# Tb927.9.13970 – KKT-interacting protein 9, Trypanosoma brucei

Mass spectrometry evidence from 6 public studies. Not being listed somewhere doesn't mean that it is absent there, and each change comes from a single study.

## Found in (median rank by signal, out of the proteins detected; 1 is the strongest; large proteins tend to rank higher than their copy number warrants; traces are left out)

* bloodstream form; #1400 of 3900 (1 study)
* cultured cells; #1400 of 3700 (4 studies, 1100 to 1900)

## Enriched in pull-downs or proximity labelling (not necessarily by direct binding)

* anti-GFP pull-downs from procyclic-form Trypanosoma brucei brucei cells | eYFP-MVP1 pull-down vs untagged parental control, Triton X-100 high salt | 6.3-fold (n=3)
* anti-GFP pull-downs from procyclic-form Trypanosoma brucei brucei cells | eYFP-MVP1 pull-down vs untagged parental control, Triton X-100 low salt | 3.8-fold (n=3)